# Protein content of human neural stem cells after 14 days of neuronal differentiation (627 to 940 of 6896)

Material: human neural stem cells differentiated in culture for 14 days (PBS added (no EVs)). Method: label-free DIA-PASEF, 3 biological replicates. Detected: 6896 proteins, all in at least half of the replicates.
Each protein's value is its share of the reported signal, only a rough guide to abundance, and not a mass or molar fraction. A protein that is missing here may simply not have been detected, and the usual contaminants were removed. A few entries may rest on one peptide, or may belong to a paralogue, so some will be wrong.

| Gene name | Name | Share (%) |
| --- | --- | --- |
| UBA2 | SUMO-activating enzyme subunit 2 | 0.029 |
| BTF3L4 | Transcription factor BTF3 homolog 4 | 0.029 |
| RPL24 | Large ribosomal subunit protein eL24 | 0.029 |
| ARL6IP5 | PRA1 family protein 3 | 0.029 |
| SF3B1 | Splicing factor 3B subunit 1 | 0.029 |
| NOP58 | Nucleolar protein 58 | 0.029 |
| CTNNB1 | Catenin beta-1 | 0.029 |
| PAK2 | Serine/threonine-protein kinase PAK 2 | 0.028 |
| NAPA | Alpha-soluble NSF attachment protein | 0.028 |
| SMARCE1 | SWI/SNF-related matrix-associated actin-dependent regulator of chromatin subfamily E member 1 | 0.028 |
| PRMT5 | Protein arginine N-methyltransferase 5 | 0.028 |
| CLTA | Clathrin light chain A | 0.028 |
| DIABLO | Diablo IAP-binding mitochondrial protein | 0.028 |
| H1-10 | Histone H1.10 | 0.028 |
| CTNNA1 | Catenin alpha-1 | 0.028 |
| IPO7 | Importin-7 | 0.028 |
| SRSF9 | Serine/arginine-rich splicing factor 9 | 0.028 |
| RBM8A | RNA-binding protein 8A | 0.028 |
| COPZ1 | Coatomer subunit zeta-1 | 0.028 |
| BZW1 | eIF5-mimic protein 2 | 0.028 |
| THRAP3 | Thyroid hormone receptor-associated protein 3 | 0.028 |
| NDUFS3 | NADH dehydrogenase [ubiquinone] iron-sulfur protein 3, mitochondrial | 0.028 |
| CDC42 | Cell division control protein 42 homolog | 0.027 |
| PRPF8 | Pre-mRNA-processing-splicing factor 8 | 0.027 |
| SRM | Spermidine synthase | 0.027 |
| SF1 | Splicing factor 1 | 0.027 |
| SEPTIN3 | Neuronal-specific septin-3 | 0.027 |
| JPT2 | Jupiter microtubule associated homolog 2 | 0.027 |
| RCC2 | Protein RCC2 | 0.027 |
| MANF | Mesencephalic astrocyte-derived neurotrophic factor | 0.027 |
| CDH2 | Cadherin-2 | 0.027 |
| AIMP2 | Aminoacyl tRNA synthase complex-interacting multifunctional protein 2 | 0.027 |
| RTRAF | RNA transcription, translation and transport factor protein | 0.027 |
| RPL38 | Large ribosomal subunit protein eL38 | 0.027 |
| GPC2 | Glypican-2 | 0.027 |
| PSMD1 | 26S proteasome non-ATPase regulatory subunit 1 | 0.027 |
| UBE2M | NEDD8-conjugating enzyme Ubc12 | 0.027 |
| SCD | Stearoyl-CoA desaturase | 0.027 |
| POR | NADPH--cytochrome P450 reductase | 0.027 |
| PFDN2 | Prefoldin subunit 2 | 0.027 |
| QKI | KH domain-containing RNA-binding protein QKI | 0.027 |
| COPA | Coatomer subunit alpha | 0.027 |
| DYNC1I2 | Cytoplasmic dynein 1 intermediate chain 2 | 0.027 |
| PDHB | Pyruvate dehydrogenase E1 component subunit beta, mitochondrial | 0.027 |
| CPSF7 | Cleavage and polyadenylation specificity factor subunit 7 | 0.027 |
| USP14 | Ubiquitin carboxyl-terminal hydrolase 14 | 0.026 |
| MAGOH | Protein mago nashi homolog | 0.026 |
| EIF3H | Eukaryotic translation initiation factor 3 subunit H | 0.026 |
| PSMB2 | Proteasome subunit beta type-2 | 0.026 |
| PPP1CB | Serine/threonine-protein phosphatase PP1-beta catalytic subunit | 0.026 |
| NDUFA4 | Cytochrome c oxidase subunit NDUFA4 | 0.026 |
| BANF1 | Barrier-to-autointegration factor | 0.026 |
| SCP2 | Sterol carrier protein 2 | 0.026 |
| DPY30 | Protein dpy-30 homolog | 0.026 |
| PSMA5 | Proteasome subunit alpha type-5 | 0.026 |
| EPHB2 | Ephrin type-B receptor 2 | 0.026 |
| RPL13A | Large ribosomal subunit protein uL13 | 0.026 |
| EEF1B2 | Elongation factor 1-beta | 0.026 |
| STT3B | Dolichyl-diphosphooligosaccharide--protein glycosyltransferase subunit STT3B | 0.026 |
| CUTA | Protein CutA | 0.026 |
| PCYOX1 | Prenylcysteine oxidase 1 | 0.026 |
| ERP44 | Endoplasmic reticulum resident protein 44 | 0.026 |
| LRRC47 | Leucine-rich repeat-containing protein 47 | 0.026 |
| PSMC4 | 26S proteasome regulatory subunit 6B | 0.026 |
| MOB4 | MOB-like protein phocein | 0.026 |
| PSMD11 | 26S proteasome non-ATPase regulatory subunit 11 | 0.026 |
| MAT2B | Methionine adenosyltransferase 2 subunit beta | 0.026 |
| LRP1 | Prolow-density lipoprotein receptor-related protein 1 | 0.026 |
| PYGB | Glycogen phosphorylase, brain form | 0.026 |
| CYC1 | Cytochrome c1, heme protein, mitochondrial | 0.026 |
| FAU | Ubiquitin-like FUBI-ribosomal protein eS30 fusion protein | 0.026 |
| EZR | Ezrin | 0.026 |
| SNRPGP15/SNRPG | Putative small nuclear ribonucleoprotein G-like protein 15 | 0.026 |
| MT-ATP6 | ATP synthase F(0) complex subunit a | 0.026 |
| CKAP5 | Cytoskeleton-associated protein 5 | 0.025 |
| AP1B1 | AP-1 complex subunit beta-1 | 0.025 |
| P2RX3 | P2X purinoceptor 3 | 0.025 |
| PFN2 | Profilin-2 | 0.025 |
| GET3 | ATPase GET3 | 0.025 |
| RNH1 | Ribonuclease inhibitor | 0.025 |
| DR1 | Protein Dr1 | 0.025 |
| SNAP25 | Synaptosomal-associated protein 25 | 0.025 |
| ATP5PB | ATP synthase peripheral stalk subunit b, mitochondrial | 0.025 |
| GLOD4 | Glyoxalase domain-containing protein 4 | 0.025 |
| DHX15 | ATP-dependent RNA helicase DHX15 | 0.025 |
| IMPDH2 | Inosine-5'-monophosphate dehydrogenase 2 | 0.025 |
| PPA2 | Inorganic pyrophosphatase 2, mitochondrial | 0.025 |
| ALDH2 | Aldehyde dehydrogenase, mitochondrial | 0.025 |
| GSTO1 | Glutathione S-transferase omega-1 | 0.025 |
| SSR1 | Translocon-associated protein subunit alpha | 0.025 |
| TXNDC17 | Thioredoxin domain-containing protein 17 | 0.025 |
| SRRM2 | Serine/arginine repetitive matrix protein 2 | 0.025 |
| C1QBP | Complement component 1 Q subcomponent-binding protein, mitochondrial | 0.025 |
| DBI | Acyl-CoA-binding protein | 0.025 |
| SLC25A1 | Tricarboxylate transport protein, mitochondrial | 0.025 |
| SMARCB1 | SWI/SNF-related matrix-associated actin-dependent regulator of chromatin subfamily B member 1 | 0.025 |
| ALYREF | THO complex subunit 4 | 0.025 |
| RTN3 | Reticulon-3 | 0.025 |
| RBM14 | RNA-binding protein 14 | 0.025 |
| NSFL1C | NSFL1 cofactor p47 | 0.025 |
| TP53BP1 | TP53-binding protein 1 | 0.025 |
| RPL19 | Large ribosomal subunit protein eL19 | 0.025 |
| CYFIP2 | Cytoplasmic FMR1-interacting protein 2 | 0.025 |
| TMX1 | Thioredoxin-related transmembrane protein 1 | 0.025 |
| UGP2 | UTP--glucose-1-phosphate uridylyltransferase | 0.025 |
| OLA1 | Obg-like ATPase 1 | 0.025 |
| RBM4 | RNA-binding protein 4 | 0.025 |
| FXR1 | RNA-binding protein FXR1 | 0.025 |
| GPX1 | Glutathione peroxidase 1 | 0.025 |
| TARDBP | TAR DNA-binding protein 43 | 0.024 |
| IARS1 | Isoleucine--tRNA ligase, cytoplasmic | 0.024 |
| EIF2S2 | Eukaryotic translation initiation factor 2 subunit 2 | 0.024 |
| CDC37 | Hsp90 co-chaperone Cdc37 | 0.024 |
| GOT1 | Aspartate aminotransferase, cytoplasmic | 0.024 |
| ACIN1 | Apoptotic chromatin condensation inducer in the nucleus | 0.024 |
| NUMA1 | Nuclear mitotic apparatus protein 1 | 0.024 |
| SMARCA4 | SWI/SNF-related matrix-associated actin-dependent regulator of chromatin subfamily A member 4 | 0.024 |
| ABHD10 | Palmitoyl-protein thioesterase ABHD10, mitochondrial | 0.024 |
| PSMD2 | 26S proteasome non-ATPase regulatory subunit 2 | 0.024 |
| SLC25A13 | Electrogenic aspartate/glutamate antiporter SLC25A13, mitochondrial | 0.024 |
| CYCS | Cytochrome c | 0.024 |
| EPRS1 | Bifunctional glutamate/proline--tRNA ligase | 0.024 |
| OCIAD1 | OCIA domain-containing protein 1 | 0.024 |
| VTA1 | Vacuolar protein sorting-associated protein VTA1 homolog | 0.024 |
| IDI1 | Isopentenyl-diphosphate Delta-isomerase 1 | 0.024 |
| KPNA4 | Importin subunit alpha-3 | 0.024 |
| PTK7 | Inactive tyrosine-protein kinase 7 | 0.024 |
| SSRP1 | FACT complex subunit SSRP1 | 0.024 |
| IGF2BP3 | Insulin-like growth factor 2 mRNA-binding protein 3 | 0.024 |
| DYNC1LI1 | Cytoplasmic dynein 1 light intermediate chain 1 | 0.023 |
| DNM1L | Dynamin-1-like protein | 0.023 |
| UBE2V1 | Ubiquitin-conjugating enzyme E2 variant 1 | 0.023 |
| PSMD6 | 26S proteasome non-ATPase regulatory subunit 6 | 0.023 |
| CNP | 2',3'-cyclic-nucleotide 3'-phosphodiesterase | 0.023 |
| EIF3CL/EIF3C | Eukaryotic translation initiation factor 3 subunit C-like protein | 0.023 |
| CFL2 | Cofilin-2 | 0.023 |
| TMEM35A | Novel acetylcholine receptor chaperone | 0.023 |
| CTPS1 | CTP synthase 1 | 0.023 |
| LTA4H | Leukotriene A-4 hydrolase | 0.023 |
| RPL10 | Large ribosomal subunit protein uL16 | 0.023 |
| ATP6V1H | V-type proton ATPase subunit H | 0.023 |
| G3BP1 | Ras GTPase-activating protein-binding protein 1 | 0.023 |
| ACP2 | Lysosomal acid phosphatase | 0.023 |
| GLRX3 | Glutaredoxin-3 | 0.023 |
| PSME1 | Proteasome activator complex subunit 1 | 0.023 |
| TPR | Nucleoprotein TPR | 0.023 |
| EIF3F | Eukaryotic translation initiation factor 3 subunit F | 0.023 |
| COPB1 | Coatomer subunit beta | 0.023 |
| CHD7 | Chromodomain-helicase-DNA-binding protein 7 | 0.023 |
| SAE1 | SUMO-activating enzyme subunit 1 | 0.023 |
| BLMH | Bleomycin hydrolase | 0.023 |
| RBM15 | RNA-binding protein 15 | 0.023 |
| TARS1 | Threonine--tRNA ligase 1, cytoplasmic | 0.023 |
| PTPA | Serine/threonine-protein phosphatase 2A activator | 0.023 |
| PPIL1 | Peptidyl-prolyl cis-trans isomerase-like 1 | 0.023 |
| EIF1B | Eukaryotic translation initiation factor 1b | 0.023 |
| ACTA2 | Actin, aortic smooth muscle | 0.023 |
| CD63 | CD63 antigen | 0.023 |
| DNAJB11 | DnaJ homolog subfamily B member 11 | 0.023 |
| RTN1 | Reticulon-1 | 0.023 |
| GABARAPL2 | Gamma-aminobutyric acid receptor-associated protein-like 2 | 0.023 |
| PRXL2A | Peroxiredoxin-like 2A | 0.023 |
| RPL21 | Large ribosomal subunit protein eL21 | 0.023 |
| PPP2R5E | Serine/threonine-protein phosphatase 2A 56 kDa regulatory subunit epsilon isoform | 0.023 |
| SEC22B | Vesicle-trafficking protein SEC22b | 0.023 |
| MTCH2 | Mitochondrial carrier homolog 2 | 0.023 |
| PHC2 | Polyhomeotic-like protein 2 | 0.023 |
| MYH9 | Myosin-9 | 0.022 |
| DARS1 | Aspartate--tRNA ligase, cytoplasmic | 0.022 |
| PABPN1/BCL2L2 | Polyadenylate-binding protein 2 | 0.022 |
| TMED9 | Transmembrane emp24 domain-containing protein 9 | 0.022 |
| UQCRC2 | Cytochrome b-c1 complex subunit 2, mitochondrial | 0.022 |
| RPL27 | Large ribosomal subunit protein eL27 | 0.022 |
| RALB | Ras-related protein Ral-B | 0.022 |
| AK2 | Adenylate kinase 2, mitochondrial | 0.022 |
| HADH | Hydroxyacyl-coenzyme A dehydrogenase, mitochondrial | 0.022 |
| RARS1 | Arginine--tRNA ligase, cytoplasmic | 0.022 |
| STOML2 | Stomatin-like protein 2, mitochondrial | 0.022 |
| RPLP1 | Large ribosomal subunit protein P1 | 0.022 |
| RPL35 | Large ribosomal subunit protein uL29 | 0.022 |
| EIF4G2 | Eukaryotic translation initiation factor 4 gamma 2 | 0.022 |
| COPB2 | Coatomer subunit beta' | 0.022 |
| RDX | Radixin | 0.022 |
| SEC11A | Signal peptidase complex catalytic subunit SEC11A | 0.022 |
| ASAH1 | Acid ceramidase | 0.022 |
| ADSS2 | Adenylosuccinate synthetase isozyme 2 | 0.022 |
| REEP5 | Receptor expression-enhancing protein 5 | 0.022 |
| MCTS1 | Malignant T-cell-amplified sequence 1 | 0.022 |
| PABPC4 | Polyadenylate-binding protein 4 | 0.022 |
| ARGLU1 | Arginine and glutamate-rich protein 1 | 0.022 |
| NUDT5 | ADP-sugar pyrophosphatase | 0.022 |
| SMARCA5 | SWI/SNF-related matrix-associated actin-dependent regulator of chromatin subfamily A member 5 | 0.022 |
| SUCLG1 | Succinate--CoA ligase [ADP/GDP-forming] subunit alpha, mitochondrial | 0.022 |
| PSMC6 | 26S proteasome regulatory subunit 10B | 0.022 |
| PSMB1 | Proteasome subunit beta type-1 | 0.022 |
| CAPRIN1 | Caprin-1 | 0.022 |
| ATP6V1E1 | V-type proton ATPase subunit E 1 | 0.022 |
| DNAJA1 | DnaJ homolog subfamily A member 1 | 0.022 |
| HTATSF1 | 17S U2 SnRNP complex component HTATSF1 | 0.022 |
| ATP6V0D1 | V-type proton ATPase subunit d 1 | 0.022 |
| MOXD1 | DBH-like monooxygenase protein 1 | 0.022 |
| SCCPDH | Saccharopine dehydrogenase-like oxidoreductase | 0.022 |
| DNM2 | Dynamin-2 | 0.022 |
| CHD4 | Chromodomain-helicase-DNA-binding protein 4 | 0.022 |
| SMS | Spermine synthase | 0.021 |
| PFDN1 | Prefoldin subunit 1 | 0.021 |
| NDUFB4 | NADH dehydrogenase [ubiquinone] 1 beta subcomplex subunit 4 | 0.021 |
| CNTFR | Ciliary neurotrophic factor receptor subunit alpha | 0.021 |
| PSMD4 | 26S proteasome non-ATPase regulatory subunit 4 | 0.021 |
| DLD | Dihydrolipoyl dehydrogenase, mitochondrial | 0.021 |
| HMGA1 | High mobility group protein HMG-I/HMG-Y | 0.021 |
| DCTN1 | Dynactin subunit 1 | 0.021 |
| SARS1 | Serine--tRNA ligase, cytoplasmic | 0.021 |
| NLN | Neurolysin, mitochondrial | 0.021 |
| GCSH | Glycine cleavage system H protein, mitochondrial | 0.021 |
| LARS1 | Leucine--tRNA ligase, cytoplasmic | 0.021 |
| TFRC | Transferrin receptor protein 1 | 0.021 |
| NOP56 | Nucleolar protein 56 | 0.021 |
| SERBP1 | SERPINE1 mRNA-binding protein 1 | 0.021 |
| DCTN3 | Dynactin subunit 3 | 0.021 |
| ADAR | Double-stranded RNA-specific adenosine deaminase | 0.021 |
| EIF2S1 | Eukaryotic translation initiation factor 2 subunit 1 | 0.021 |
| HSD17B4 | Peroxisomal multifunctional enzyme type 2 | 0.021 |
| BAX | Apoptosis regulator BAX | 0.021 |
| LSS | Lanosterol synthase | 0.021 |
| SF3A1 | Splicing factor 3A subunit 1 | 0.021 |
| EIF3A | Eukaryotic translation initiation factor 3 subunit A | 0.021 |
| TBCB | Tubulin-folding cofactor B | 0.021 |
| SNRPE | Small nuclear ribonucleoprotein E | 0.021 |
| H2AC4/H2AC11/H2AC7/… | Histone H2A type 1-B/E | 0.021 |
| USP10 | Ubiquitin carboxyl-terminal hydrolase 10 | 0.021 |
| SUGP2 | SURP and G-patch domain-containing protein 2 | 0.021 |
| PFKL | ATP-dependent 6-phosphofructokinase, liver type | 0.02 |
| NNT | NAD(P) transhydrogenase, mitochondrial | 0.02 |
| PAIP1 | Polyadenylate-binding protein-interacting protein 1 | 0.02 |
| PSMB5 | Proteasome subunit beta type-5 | 0.02 |
| SNRPB | Small nuclear ribonucleoprotein-associated proteins B and B' | 0.02 |
| ACTR10 | Actin-related protein 10 | 0.02 |
| EBP | 3-beta-hydroxysteroid-Delta(8),Delta(7)-isomerase | 0.02 |
| RPL10A | Large ribosomal subunit protein uL1 | 0.02 |
| DYNLL1 | Dynein light chain 1, cytoplasmic | 0.02 |
| EPHA3 | Ephrin type-A receptor 3 | 0.02 |
| MTHFD1 | C-1-tetrahydrofolate synthase, cytoplasmic | 0.02 |
| VANGL2 | Vang-like protein 2 | 0.02 |
| LUC7L2 | Putative RNA-binding protein Luc7-like 2 | 0.02 |
| DLAT | Dihydrolipoyllysine-residue acetyltransferase component of pyruvate dehydrogenase complex, mitochondrial | 0.02 |
| LRRC4B | Leucine-rich repeat-containing protein 4B | 0.02 |
| NDUFA13 | NADH dehydrogenase [ubiquinone] 1 alpha subcomplex subunit 13 | 0.02 |
| KPNA2 | Importin subunit alpha-1 | 0.02 |
| IPO9 | Importin-9 | 0.02 |
| RPL7A | Large ribosomal subunit protein eL8 | 0.02 |
| SUGT1 | Protein SGT1 homolog | 0.02 |
| CNTN1 | Contactin-1 | 0.02 |
| EIF3B | Eukaryotic translation initiation factor 3 subunit B | 0.02 |
| EIF1AX | Eukaryotic translation initiation factor 1A, X-chromosomal | 0.02 |
| CRKL | Crk-like protein | 0.02 |
| TOMM40 | Mitochondrial import receptor subunit TOM40 homolog | 0.02 |
| MCM2 | DNA replication licensing factor MCM2 | 0.02 |
| CBX1 | Chromobox protein homolog 1 | 0.02 |
| SYP | Synaptophysin | 0.02 |
| NCALD | Neurocalcin-delta | 0.02 |
| PDXP | Chronophin | 0.02 |
| G6PD | Glucose-6-phosphate 1-dehydrogenase | 0.02 |
| RPL18A | Large ribosomal subunit protein eL20 | 0.02 |
| MTA1 | Metastasis-associated protein MTA1 | 0.02 |
| CD200 | OX-2 membrane glycoprotein | 0.02 |
| RAB21 | Ras-related protein Rab-21 | 0.02 |
| PPP3CA | Protein phosphatase 3 catalytic subunit alpha | 0.02 |
| NDUFS1 | NADH-ubiquinone oxidoreductase 75 kDa subunit, mitochondrial | 0.02 |
| GPHN | Gephyrin | 0.02 |
| LSM6 | U6 snRNA-associated Sm-like protein LSm6 | 0.019 |
| NT5DC2 | 5'-nucleotidase domain-containing protein 2 | 0.019 |
| AKR1B1 | Aldo-keto reductase family 1 member B1 | 0.019 |
| NDUFS2 | NADH dehydrogenase [ubiquinone] iron-sulfur protein 2, mitochondrial | 0.019 |
| GLG1 | Golgi apparatus protein 1 | 0.019 |
| RANBP2 | E3 SUMO-protein ligase RanBP2 | 0.019 |
| TCERG1 | Transcription elongation regulator 1 | 0.019 |
| MGST1 | Microsomal glutathione S-transferase 1 | 0.019 |
| XPO1 | Exportin-1 | 0.019 |
| SGPL1 | Sphingosine-1-phosphate lyase 1 | 0.019 |
| GRB2 | Growth factor receptor-bound protein 2 | 0.019 |
| HSPH1 | Heat shock protein 105 kDa | 0.019 |
| PFAS | Phosphoribosylformylglycinamidine synthase | 0.019 |
| LAMTOR1 | Ragulator complex protein LAMTOR1 | 0.019 |
| PFDN6 | Prefoldin subunit 6 | 0.019 |
| MARS1 | Methionine--tRNA ligase, cytoplasmic | 0.019 |
| MTA2 | Metastasis-associated protein MTA2 | 0.019 |
| PSMD7 | 26S proteasome non-ATPase regulatory subunit 7 | 0.019 |
| HNRNPUL1 | Heterogeneous nuclear ribonucleoprotein U-like protein 1 | 0.019 |
| HADHA | Trifunctional enzyme subunit alpha, mitochondrial | 0.019 |
| IGF2BP2 | Insulin-like growth factor 2 mRNA-binding protein 2 | 0.019 |
| AHSA1 | Activator of 90 kDa heat shock protein ATPase homolog 1 | 0.019 |
| FKBP4 | Peptidyl-prolyl cis-trans isomerase FKBP4 | 0.019 |
| TXNL1 | Thioredoxin-like protein 1 | 0.019 |
| UTP14A | U3 small nucleolar RNA-associated protein 14 homolog A | 0.019 |
| NCBP1 | Nuclear cap-binding protein subunit 1 | 0.019 |
| SREK1 | Splicing regulatory glutamine/lysine-rich protein 1 | 0.019 |
| LETM1 | Mitochondrial proton/calcium exchanger protein | 0.019 |
| AKR1A1 | Aldo-keto reductase family 1 member A1 | 0.018 |
| EIF3M | Eukaryotic translation initiation factor 3 subunit M | 0.018 |
| ACAA2 | 3-ketoacyl-CoA thiolase, mitochondrial | 0.018 |
| SUCLA2 | Succinate--CoA ligase [ADP-forming] subunit beta, mitochondrial | 0.018 |
| PRKAR2A | cAMP-dependent protein kinase type II-alpha regulatory subunit | 0.018 |
| USP9X | Ubiquitin carboxyl-terminal hydrolase 9X | 0.018 |
| SRC | Proto-oncogene tyrosine-protein kinase Src | 0.018 |
| DDAH1 | N(G),N(G)-dimethylarginine dimethylaminohydrolase 1 | 0.018 |
| SEPTIN6 | Septin-6 | 0.018 |
| HARS1 | Histidine--tRNA ligase, cytoplasmic | 0.018 |
| EIF4H | Eukaryotic translation initiation factor 4H | 0.018 |
| RAB10 | Ras-related protein Rab-10 | 0.018 |
| NDUFB10 | NADH dehydrogenase [ubiquinone] 1 beta subcomplex subunit 10 | 0.018 |
| EIF3G | Eukaryotic translation initiation factor 3 subunit G | 0.018 |
| CAT | Catalase | 0.018 |
| TNPO1 | Transportin-1 | 0.018 |